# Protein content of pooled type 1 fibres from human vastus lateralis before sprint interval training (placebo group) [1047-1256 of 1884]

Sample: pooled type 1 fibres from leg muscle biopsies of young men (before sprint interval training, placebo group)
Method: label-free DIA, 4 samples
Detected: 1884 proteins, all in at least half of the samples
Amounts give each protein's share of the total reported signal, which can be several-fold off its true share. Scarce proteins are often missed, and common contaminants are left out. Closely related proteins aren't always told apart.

| Gene | Description | Abundance (ppm) | Found in |
| --- | --- | --- | --- |
| LYRM7 | Complex III assembly factor LYRM7 | 25 | 4/4 |
| HDHD2 | Haloacid dehalogenase-like hydrolase domain-containing protein 2 | 25 | 4/4 |
| ASPN | Asporin | 25 | 3/4 |
| JPH2 | Junctophilin-2 | 25 | 4/4 |
| PPP1R2 | Protein phosphatase inhibitor 2 | 25 | 4/4 |
| AP2A1 | AP-2 complex subunit alpha-1 | 25 | 3/4 |
| ADI1 | Acireductone dioxygenase | 25 | 4/4 |
| HNRNPH1 | Heterogeneous nuclear ribonucleoprotein H | 25 | 3/4 |
| PPA2 | Inorganic pyrophosphatase 2, mitochondrial | 24 | 4/4 |
| KNG1 | Kininogen-1 | 24 | 4/4 |
| RDX | Radixin | 24 | 4/4 |
| STOM | Stomatin | 24 | 4/4 |
| APOC1 | Apolipoprotein C-I | 24 | 3/4 |
| MAPRE2 | Microtubule-associated protein RP/EB family member 2 | 24 | 4/4 |
| TXNRD1 | Thioredoxin reductase 1, cytoplasmic | 24 | 4/4 |
| USO1 | General vesicular transport factor p115 | 24 | 4/4 |
| PAFAH1B2 | Platelet-activating factor acetylhydrolase IB subunit alpha2 | 24 | 4/4 |
| ACAD8 | Isobutyryl-CoA dehydrogenase, mitochondrial | 24 | 4/4 |
| TAGLN | Transgelin | 24 | 4/4 |
| PRMT5 | Protein arginine N-methyltransferase 5 | 24 | 4/4 |
| RAD23B | UV excision repair protein RAD23 homolog B | 24 | 4/4 |
| HPRT1 | Hypoxanthine-guanine phosphoribosyltransferase | 24 | 4/4 |
| DBT | Lipoamide acyltransferase component of branched-chain alpha-keto acid dehydrogenase complex, mitochondrial | 24 | 4/4 |
| GGCT | Gamma-glutamylcyclotransferase | 24 | 4/4 |
| NUCB1 | Nucleobindin-1 | 24 | 4/4 |
| ALDH6A1 | Methylmalonate-semialdehyde/malonate-semialdehyde dehydrogenase [acylating], mitochondrial | 24 | 4/4 |
| BLVRA | Biliverdin reductase A | 24 | 4/4 |
| PRKG1 | cGMP-dependent protein kinase 1 | 24 | 4/4 |
| RPL7 | Large ribosomal subunit protein uL30 | 24 | 4/4 |
| SERBP1 | SERPINE1 mRNA-binding protein 1 | 24 | 4/4 |
| APOB | Apolipoprotein B-100 | 24 | 4/4 |
| SERPINH1 | Serpin H1 | 24 | 3/4 |
| CES2 | Cocaine esterase | 24 | 4/4 |
| CAMK2G | Calcium/calmodulin-dependent protein kinase type II subunit gamma | 24 | 4/4 |
| AUH | Methylglutaconyl-CoA hydratase, mitochondrial | 24 | 4/4 |
| CLIP1 | CAP-Gly domain-containing linker protein 1 | 24 | 4/4 |
| RTRAF | RNA transcription, translation and transport factor protein | 24 | 4/4 |
| STUB1 | E3 ubiquitin-protein ligase CHIP | 23 | 4/4 |
| VPS4A | Vacuolar protein sorting-associated protein 4A | 23 | 4/4 |
| PRR33 | Proline-rich protein 33 | 23 | 4/4 |
| MAP2K1 | Dual specificity mitogen-activated protein kinase kinase 1 | 23 | 4/4 |
| BDH1 | D-beta-hydroxybutyrate dehydrogenase, mitochondrial | 23 | 4/4 |
| ATP6V1A | V-type proton ATPase catalytic subunit A | 23 | 4/4 |
| TIMM13 | Mitochondrial import inner membrane translocase subunit Tim13 | 23 | 4/4 |
| SERPINB13 | Serpin B13 | 23 | 4/4 |
| RPS16 | Small ribosomal subunit protein uS9 | 23 | 4/4 |
| NIPSNAP3A | Protein NipSnap homolog 3A | 23 | 4/4 |
| PA2G4 | Proliferation-associated protein 2G4 | 23 | 4/4 |
| APIP | Methylthioribulose-1-phosphate dehydratase | 23 | 4/4 |
| EMD | Emerin | 23 | 4/4 |
| PANK4 | 4'-phosphopantetheine phosphatase | 23 | 4/4 |
| TMX4 | Thioredoxin-related transmembrane protein 4 | 23 | 4/4 |
| CUL3 | Cullin-3 | 23 | 4/4 |
| ME2 | NAD-dependent malic enzyme, mitochondrial | 23 | 4/4 |
| SORBS1 | Sorbin and SH3 domain-containing protein 1 | 23 | 4/4 |
| TIMM44 | Mitochondrial import inner membrane translocase subunit TIM44 | 23 | 4/4 |
| PRPS1 | Ribose-phosphate pyrophosphokinase 1 | 23 | 4/4 |
| DHRS7C | Dehydrogenase/reductase SDR family member 7C | 23 | 4/4 |
| COPS4 | COP9 signalosome complex subunit 4 | 22 | 4/4 |
| APOH | Beta-2-glycoprotein 1 | 22 | 4/4 |
| CBR4 | 3-oxoacyl-[acyl-carrier-protein] reductase | 22 | 4/4 |
| RUVBL1 | RuvB-like 1 | 22 | 4/4 |
| PRKCSH | Glucosidase 2 subunit beta | 22 | 4/4 |
| S100A13 | Protein S100-A13 | 22 | 4/4 |
| CUL5 | Cullin-5 | 22 | 4/4 |
| FNTA | Protein farnesyltransferase/geranylgeranyltransferase type-1 subunit alpha | 22 | 4/4 |
| SSPN | Sarcospan | 22 | 3/4 |
| GSPT1 | Eukaryotic peptide chain release factor GTP-binding subunit ERF3A | 22 | 4/4 |
| EIF3B | Eukaryotic translation initiation factor 3 subunit B | 22 | 4/4 |
| GNA11 | Guanine nucleotide-binding protein subunit alpha-11 | 22 | 4/4 |
| DNPEP | Aspartyl aminopeptidase | 22 | 4/4 |
| TRIP10 | Cdc42-interacting protein 4 | 22 | 4/4 |
| PDCD6IP | Programmed cell death 6-interacting protein | 22 | 4/4 |
| DEPTOR | DEP domain-containing mTOR-interacting protein | 22 | 4/4 |
| TOM1 | Target of Myb1 membrane trafficking protein | 22 | 4/4 |
| MSI2 | RNA-binding protein Musashi homolog 2 | 22 | 4/4 |
| PSME1 | Proteasome activator complex subunit 1 | 22 | 4/4 |
| NDUFB7 | NADH dehydrogenase [ubiquinone] 1 beta subcomplex subunit 7 | 22 | 4/4 |
| PPP1R12B | Protein phosphatase 1 regulatory subunit 12B | 22 | 4/4 |
| FARSB | Phenylalanine--tRNA ligase beta subunit | 22 | 4/4 |
| HINT3 | Adenosine 5'-monophosphoramidase HINT3 | 22 | 4/4 |
| ABHD16A | Phosphatidylserine lipase ABHD16A | 22 | 4/4 |
| G3BP2 | Ras GTPase-activating protein-binding protein 2 | 22 | 4/4 |
| KPNA3 | Importin subunit alpha-4 | 22 | 4/4 |
| PCCB | Propionyl-CoA carboxylase beta chain, mitochondrial | 21 | 4/4 |
| HCCS | Holocytochrome c-type synthase | 21 | 4/4 |
| MICOS13 | MICOS complex subunit MIC13 | 21 | 4/4 |
| RPLP0 | Large ribosomal subunit protein uL10 | 21 | 4/4 |
| PKP1 | Plakophilin-1 | 21 | 4/4 |
| ABLIM2 | Actin-binding LIM protein 2 | 21 | 4/4 |
| AIMP2 | Aminoacyl tRNA synthase complex-interacting multifunctional protein 2 | 21 | 4/4 |
| ESYT1 | Extended synaptotagmin-1 | 21 | 4/4 |
| PLG | Plasminogen | 21 | 4/4 |
| RPL38 | Large ribosomal subunit protein eL38 | 21 | 4/4 |
| PPP3CB | Serine/threonine-protein phosphatase 2B catalytic subunit beta isoform | 21 | 4/4 |
| PPIB | Peptidyl-prolyl cis-trans isomerase B | 21 | 4/4 |
| UBAC1 | Ubiquitin-associated domain-containing protein 1 | 21 | 4/4 |
| NCL | Nucleolin | 21 | 4/4 |
| EML1 | Echinoderm microtubule-associated protein-like 1 | 21 | 4/4 |
| G3BP1 | Ras GTPase-activating protein-binding protein 1 | 21 | 4/4 |
| RAP1B/RAP1A | Ras-related protein Rap-1b | 21 | 4/4 |
| A2ML1 | Alpha-2-macroglobulin-like protein 1 | 21 | 4/4 |
| SET | Protein SET | 21 | 4/4 |
| CUL2 | Cullin-2 | 21 | 4/4 |
| RCN1 | Reticulocalbin-1 | 21 | 4/4 |
| RPL27 | Large ribosomal subunit protein eL27 | 21 | 3/4 |
| GET3 | ATPase GET3 | 21 | 4/4 |
| ASPA | Aspartoacylase | 21 | 4/4 |
| VBP1 | Prefoldin subunit 3 | 20 | 4/4 |
| ACAD9 | Complex I assembly factor ACAD9, mitochondrial | 20 | 3/4 |
| PHYKPL | 5-phosphohydroxy-L-lysine phospho-lyase | 20 | 4/4 |
| MPC1 | Mitochondrial pyruvate carrier 1 | 20 | 4/4 |
| MRPS35 | Small ribosomal subunit protein mS35 | 20 | 3/4 |
| TINAGL1 | Tubulointerstitial nephritis antigen-like | 20 | 4/4 |
| TXNL1 | Thioredoxin-like protein 1 | 20 | 4/4 |
| PLPBP | Pyridoxal phosphate homeostasis protein | 20 | 4/4 |
| KPNA4 | Importin subunit alpha-3 | 20 | 4/4 |
| MICU2 | Calcium uptake protein 2, mitochondrial | 20 | 3/4 |
| RPS27L | Ribosomal protein eS27-like | 20 | 3/4 |
| ERGIC1 | Endoplasmic reticulum-Golgi intermediate compartment protein 1 | 20 | 4/4 |
| SUN1 | SUN domain-containing protein 1 | 20 | 4/4 |
| STXBP3 | Syntaxin-binding protein 3 | 20 | 4/4 |
| SARS2 | Serine--tRNA ligase, mitochondrial | 20 | 4/4 |
| EIF2S3 | Eukaryotic translation initiation factor 2 subunit 3 | 20 | 4/4 |
| ACOT13 | Acyl-coenzyme A thioesterase 13 | 20 | 4/4 |
| CARM1 | Histone-arginine methyltransferase CARM1 | 20 | 4/4 |
| PRDX4 | Peroxiredoxin-4 | 20 | 4/4 |
| ADIPOQ | Adiponectin | 20 | 4/4 |
| POF1B | Protein POF1B | 20 | 4/4 |
| RALA | Ras-related protein Ral-A | 20 | 4/4 |
| DYNC1LI1 | Cytoplasmic dynein 1 light intermediate chain 1 | 20 | 4/4 |
| LAMP2 | Lysosome-associated membrane glycoprotein 2 | 20 | 4/4 |
| PTGR1 | Prostaglandin reductase 1 | 20 | 3/4 |
| TBCA | Tubulin-specific chaperone A | 20 | 4/4 |
| NIT1 | Deaminated glutathione amidase | 20 | 4/4 |
| ADHFE1 | Hydroxyacid-oxoacid transhydrogenase, mitochondrial | 20 | 4/4 |
| NARS1 | Asparagine--tRNA ligase, cytoplasmic | 20 | 4/4 |
| PPTC7 | Protein phosphatase PTC7 homolog | 20 | 4/4 |
| ARHGAP1 | Rho GTPase-activating protein 1 | 20 | 4/4 |
| CHCHD4 | Mitochondrial intermembrane space import and assembly protein 40 | 19 | 4/4 |
| NPEPL1 | Probable aminopeptidase NPEPL1 | 19 | 4/4 |
| BTF3 | Transcription factor BTF3 | 19 | 4/4 |
| MATR3 | Matrin-3 | 19 | 4/4 |
| KIF5B | Kinesin-1 heavy chain | 19 | 4/4 |
| CLUH | Clustered mitochondria protein homolog | 19 | 4/4 |
| EIF3I | Eukaryotic translation initiation factor 3 subunit I | 19 | 4/4 |
| EDF1 | Endothelial differentiation-related factor 1 | 19 | 4/4 |
| MYL4 | Myosin light chain 4 | 19 | 3/4 |
| MRPL58 | Large ribosomal subunit protein mL62 | 19 | 3/4 |
| KLHL31 | Kelch-like protein 31 | 19 | 3/4 |
| GLRX3 | Glutaredoxin-3 | 19 | 4/4 |
| HNRNPDL | Heterogeneous nuclear ribonucleoprotein D-like | 19 | 3/4 |
| EIF4G1 | Eukaryotic translation initiation factor 4 gamma 1 | 19 | 4/4 |
| XRCC5 | X-ray repair cross-complementing protein 5 | 19 | 4/4 |
| CTBP1 | C-terminal-binding protein 1 | 19 | 4/4 |
| SARS1 | Serine--tRNA ligase, cytoplasmic | 19 | 4/4 |
| RPL4 | Large ribosomal subunit protein uL4 | 19 | 4/4 |
| EIF4E | Eukaryotic translation initiation factor 4E | 19 | 4/4 |
| PDK2 | [Pyruvate dehydrogenase (acetyl-transferring)] kinase isozyme 2, mitochondrial | 19 | 4/4 |
| TOMM22 | Mitochondrial import receptor subunit TOM22 homolog | 19 | 4/4 |
| PLAA | Phospholipase A-2-activating protein | 19 | 4/4 |
| FBLN1 | Fibulin-1 | 19 | 4/4 |
| FAHD2A | Oxaloacetate tautomerase FAHD2A, mitochondrial | 19 | 4/4 |
| BCKDHA | 2-oxoisovalerate dehydrogenase subunit alpha, mitochondrial | 19 | 4/4 |
| SND1 | Staphylococcal nuclease domain-containing protein 1 | 19 | 4/4 |
| RASA4 | Ras GTPase-activating protein 4 | 19 | 3/4 |
| FYCO1 | FYVE and coiled-coil domain-containing protein 1 | 18 | 4/4 |
| RPL17 | Large ribosomal subunit protein uL22 | 18 | 4/4 |
| B2M | Beta-2-microglobulin | 18 | 4/4 |
| NCEH1 | Neutral cholesterol ester hydrolase 1 | 18 | 4/4 |
| IMPA2 | Inositol monophosphatase 2 | 18 | 4/4 |
| ACOT9 | Acyl-coenzyme A thioesterase 9, mitochondrial | 18 | 4/4 |
| HDHD5 | Haloacid dehalogenase-like hydrolase domain-containing 5 | 18 | 4/4 |
| NUDT16 | U8 snoRNA-decapping enzyme | 18 | 4/4 |
| MRPL4 | Large ribosomal subunit protein uL4m | 18 | 4/4 |
| PRKRA | Interferon-inducible double-stranded RNA-dependent protein kinase activator A | 18 | 4/4 |
| SEPTIN2 | Septin-2 | 18 | 4/4 |
| LAMA5 | Laminin subunit alpha-5 | 18 | 4/4 |
| GPS1 | COP9 signalosome complex subunit 1 | 18 | 4/4 |
| EIF4A1 | Eukaryotic initiation factor 4A-I | 18 | 4/4 |
| ABCF1 | ATP-binding cassette sub-family F member 1 | 18 | 4/4 |
| FSCN1 | Fascin | 18 | 4/4 |
| SMTN | Smoothelin | 18 | 4/4 |
| MRPS22 | Small ribosomal subunit protein mS22 | 18 | 4/4 |
| SYNC | Syncoilin | 18 | 4/4 |
| NSF | Vesicle-fusing ATPase | 18 | 4/4 |
| GOLGB1 | Golgin subfamily B member 1 | 18 | 2/4 |
| VAMP2/VAMP3 | Vesicle-associated membrane protein 2 | 18 | 4/4 |
| CSE1L | Exportin-2 | 18 | 4/4 |
| CPNE3 | Copine-3 | 18 | 4/4 |
| VPS13A | Intermembrane lipid transfer protein VPS13A | 18 | 3/4 |
| EIF4A3 | Eukaryotic initiation factor 4A-III | 18 | 3/4 |
| IQGAP1 | Ras GTPase-activating-like protein IQGAP1 | 18 | 4/4 |
| RIDA | 2-iminobutanoate/2-iminopropanoate deaminase | 18 | 4/4 |
| ENOPH1 | Enolase-phosphatase E1 | 18 | 4/4 |
| MACROH2A1 | Core histone macro-H2A.1 | 18 | 2/4 |
| VPS35 | Vacuolar protein sorting-associated protein 35 | 18 | 4/4 |
| GBP2 | Guanylate-binding protein 2 | 18 | 4/4 |
| NAP1L1 | Nucleosome assembly protein 1-like 1 | 18 | 3/4 |
| FAH | Fumarylacetoacetase | 18 | 3/4 |
| ATP6V1B2 | V-type proton ATPase subunit B, brain isoform | 17 | 4/4 |
| RPS9 | Small ribosomal subunit protein uS4 | 17 | 3/4 |
| DNAJA3 | DnaJ homolog subfamily A member 3, mitochondrial | 17 | 4/4 |
| TMED4 | Transmembrane emp24 domain-containing protein 4 | 17 | 4/4 |
| DDX17 | Probable ATP-dependent RNA helicase DDX17 | 17 | 4/4 |
| LRPAP1 | Alpha-2-macroglobulin receptor-associated protein | 17 | 4/4 |
| LRBA | Lipopolysaccharide-responsive and beige-like anchor protein | 17 | 4/4 |
| LCP1 | Plastin-2 | 17 | 4/4 |
| EPB41 | Protein 4.1 | 17 | 4/4 |
| KHDRBS1 | KH domain-containing, RNA-binding, signal transduction-associated protein 1 | 17 | 3/4 |